Title: PI 18:0_22:6

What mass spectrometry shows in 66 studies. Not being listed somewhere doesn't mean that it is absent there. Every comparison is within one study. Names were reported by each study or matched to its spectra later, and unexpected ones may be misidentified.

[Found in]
• blood plasma (Homo sapiens) | 7 studies
• liver (Mus musculus) | 6 studies
• blood plasma (Mus musculus) | 4 studies
• heart (Mus musculus) | 3 studies
• white adipose tissue (Mus musculus) | 3 studies
• HEK293 cells (Homo sapiens) | 2 studies
• blood serum (Homo sapiens) | 2 studies
• left ventricle (Homo sapiens) | 2 studies
• brain (Mus musculus) | 2 studies
• ear skin (Mus musculus) | 2 studies
• skeletal muscle (Mus musculus) | 2 studies
• basal ganglia (Mus musculus) | 2 studies
• cerebellum (Mus musculus) | 2 studies
• cerebral cortex (Mus musculus) | 2 studies
• hippocampus (Mus musculus) | 2 studies
• hypothalamus (Mus musculus) | 2 studies
• medulla (Mus musculus) | 2 studies
• midbrain (Mus musculus) | 2 studies
• olfactory bulb (Mus musculus) | 2 studies
• pons (Mus musculus) | 2 studies
• thalamus (Mus musculus) | 2 studies
• cerebrum (Mus musculus) | 2 studies
• 1771 cells (Canis lupus familiaris) | 1 study
• 17CM98 cells (Canis lupus familiaris) | 1 study
• Abram cells (Canis lupus familiaris) | 1 study
• Angus cells (Canis lupus familiaris) | 1 study
• Bliley cells (Canis lupus familiaris) | 1 study
• C2 cells (Canis lupus familiaris) | 1 study
• CML10C2 cells (Canis lupus familiaris) | 1 study
• CML6M cells (Canis lupus familiaris) | 1 study
• CMT12 cells (Canis lupus familiaris) | 1 study
• CMT27 cells (Canis lupus familiaris) | 1 study
• CTAC cells (Canis lupus familiaris) | 1 study
• Cindy-HSA cells (Canis lupus familiaris) | 1 study
• D17 cells (Canis lupus familiaris) | 1 study
• DH82 cells (Canis lupus familiaris) | 1 study
• Den-HSA cells (Canis lupus familiaris) | 1 study
• Gracie cells (Canis lupus familiaris) | 1 study
• HMPOS cells (Canis lupus familiaris) | 1 study
• Jones cells (Canis lupus familiaris) | 1 study
• Kinsey cells (Canis lupus familiaris) | 1 study
• McKinley cells (Canis lupus familiaris) | 1 study
• Moresco cells (Canis lupus familiaris) | 1 study
• Nike cells (Canis lupus familiaris) | 1 study
• OS24 cells (Canis lupus familiaris) | 1 study
• OSA8 cells (Canis lupus familiaris) | 1 study
• PARKS cells (Canis lupus familiaris) | 1 study
• SB cells (Canis lupus familiaris) | 1 study
• STSA-1 cells (Canis lupus familiaris) | 1 study
• Tyler1 cells (Canis lupus familiaris) | 1 study
• Tyler2 cells (Canis lupus familiaris) | 1 study
• Yamane cells (Canis lupus familiaris) | 1 study
• skeletal muscle (Danio rerio) | 1 study
• dried blood spots (Homo sapiens) | 1 study
• K562 cells (Homo sapiens) | 1 study
• tongue (Homo sapiens) | 1 study
• subcutaneous adipose tissue (Homo sapiens) | 1 study
• visceral adipose tissue (Homo sapiens) | 1 study
• A375 cells (Homo sapiens) | 1 study
• A549 cells (Homo sapiens) | 1 study
• A549 cells (Homo sapiens with Rickettsia parkeri) | 1 study
• hippocampus (Homo sapiens) | 1 study
• HCT116 spheroids (Homo sapiens) | 1 study
• HT-29 spheroids (Homo sapiens) | 1 study
• MDA-MB-231 cells (Homo sapiens) | 1 study
• aortic valve (Homo sapiens) | 1 study
• MIA PaCa-2 cells (Homo sapiens) | 1 study
• iPSC-derived microglia (Homo sapiens) | 1 study
• blood (Homo sapiens) | 1 study
• HAP1 cells (Homo sapiens) | 1 study
• Hep3B cells (Homo sapiens) | 1 study
• RCC4 cells (Homo sapiens) | 1 study
• dorsolateral prefrontal cortex (Homo sapiens) | 1 study
• HT-1080 cells (Homo sapiens) | 1 study
• microglia (Homo sapiens) | 1 study
• MCF10A cells (Homo sapiens) | 1 study
• brain (Mesocricetus auratus) | 1 study
• adrenal gland (Mus musculus) | 1 study
• brown adipose tissue (Mus musculus) | 1 study
• eye (Mus musculus) | 1 study
• kidney (Mus musculus) | 1 study
• small intestine (Mus musculus) | 1 study
• testis (Mus musculus) | 1 study
• NIH-3T3 cells (Mus musculus) | 1 study
• skin (Mus musculus) | 1 study
• retina (Mus musculus) | 1 study
• lung airways (Mus musculus) | 1 study
• lung (Mus musculus) | 1 study
• lung (Mus musculus with Mycobacterium tuberculosis) | 1 study
• adipose tissue (Mus musculus) | 1 study
• KPC cells (Mus musculus) | 1 study
• heart ventricle (Mus musculus) | 1 study
• liver tumor (Mus musculus) | 1 study
• CD8+ T cells (Mus musculus) | 1 study
• microglia (Mus musculus) | 1 study
• spinal cord (Mus musculus) | 1 study
• bone marrow-derived macrophages (Mus musculus) | 1 study
• cortex (Mus musculus) | 1 study
• blood serum (Rattus norvegicus) | 1 study
• blood plasma (Rattus norvegicus) | 1 study
• hippocampus (Rattus norvegicus) | 1 study
• gastrocnemius muscle (Rattus norvegicus) | 1 study
• heart (Rattus norvegicus) | 1 study
• liver (Rattus norvegicus) | 1 study
• optic tectum (Xenopus laevis) | 1 study

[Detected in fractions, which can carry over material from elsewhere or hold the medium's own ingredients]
• skeletal muscle, mitochondria (Homo sapiens) | 1 study
• SK-MEL-28 cells, extracellular vesicles (Homo sapiens) | 1 study
• heart, mitochondria (Mus musculus) | 1 study
• kidney cortex, mitochondria (Rattus norvegicus) | 1 study

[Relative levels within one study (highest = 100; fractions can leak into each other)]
• Mus musculus: olfactory bulb 100, medulla 50, pons 47, midbrain 47, down to hippocampus 15

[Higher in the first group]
• calcific vs mildly diseased section [tricuspid aortic valve tissue from female patients with fibro-calcific aortic valve disease]: 1.7-fold (n=6)
• fibrotic vs mildly diseased section [bicuspid aortic valve tissue from female patients with fibro-calcific aortic valve disease]: 2.2-fold (n=4)
• 16 weeks vs 3 weeks old [cerebellum of male and female C57BL/6NCrl mice]: 1.6-fold (n=16)
• cerulenin (IC50, 48 h) vs control [human HCT 116 colorectal cancer spheroids]: 2.2-fold (n=5)
• Scd1-defective (Scd1 ab-2J) vs wild type [liver of 6-week-old male C57BL/6J mice]: 2.8-fold (n=5)
• 4 weeks after Mycobacterium tuberculosis infection vs uninfected [lung of adult female BALB/c mice]: 1.8-fold (n=6)
• 12 weeks after Mycobacterium tuberculosis infection vs uninfected [lung of adult female BALB/c mice]: 2.1-fold (n=5)
• valinomycin (6 h) vs DMSO vehicle [mouse NIH-3T3 fibroblasts]: 2.8-fold (n=3)
• mitomycin C (24 h) vs DMSO vehicle [mouse NIH-3T3 fibroblasts]: 2.2-fold (n=3)
• valinomycin (24 h) vs DMSO vehicle [mouse NIH-3T3 fibroblasts]: 6.3-fold (n=3)
• thapsigargin (24 h) vs DMSO vehicle [mouse NIH-3T3 fibroblasts]: 1.7-fold (n=3)
• valinomycin (48 h) vs DMSO vehicle [mouse NIH-3T3 fibroblasts]: 6-fold (n=3)
• Scd1-defective (Scd1 ab-2J) vs wild type [skin of 6-week-old male C57BL/6J mice]: 1.7-fold (n=5)

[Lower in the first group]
• dnPI3K transgene (homozygous) vs non-transgenic, females [atria of approximately 20-week-old female FVB/N mice]: 2-fold (n=10)
• dnPI3K transgene (homozygous) vs non-transgenic, males [atria of approximately 20-week-old male FVB/N mice]: 2.1-fold (n=7)
• dnPI3K transgene (heterozygous) vs non-transgenic, males [atria of approximately 20-week-old male FVB/N mice]: 1.6-fold (n=10)
• high-fat diet for 10 weeks vs chow diet, both in adult mice [blood plasma of male C57BL/6 mice]: 2.1-fold (n=10)
• alkylglycerol diet vs standard chow, in non-transgenic mice [blood plasma of 26-week-old female mice]: 1.6-fold (n=11)
• streptozotocin-induced diabetes (16 weeks) vs non-diabetic vehicle [blood plasma of adult male FVB/NJ mice]: 1.9-fold (n=6)
• Spade vs wild type at 10 weeks [ear skin of mice at 10 weeks of age]: 1.6-fold (n=3)
• dilated cardiomyopathy vs non-transgenic, both on standard chow [ventricles of 26-week-old female mice]: 1.6-fold (n=8)
• dilated cardiomyopathy vs non-transgenic, both on standard chow [ventricles of 26-week-old male mice]: 1.7-fold (n=7)
• oleic acid (24 h) vs basal medium, in wild-type PNPLA3 cells [human Hep3B cells expressing wild-type PNPLA3]: 1.9-fold (n=12)
• 8 weeks of endurance training vs sedentary control [liver of adult male F344 rats]: 1.6-fold (n=5)
• omega-6/omega-3 ratio 10:1 vs 1:1 supplementation, in wild-type cells [human MCF-10A mammary epithelial cells]: 1.8-fold (n=5)

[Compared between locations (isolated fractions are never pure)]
• cerebellum vs cerebral cortex, both 16 weeks old [Mus musculus]: 2.1-fold higher (n=16)
• hippocampus vs cerebral cortex [brain regions of 92-week-old wild-type C57BL/6N mice]: 1.8-fold lower (n=16)
• olfactory bulb vs cerebral cortex [brain regions of 92-week-old wild-type C57BL/6N mice]: 3.5-fold higher (n=15)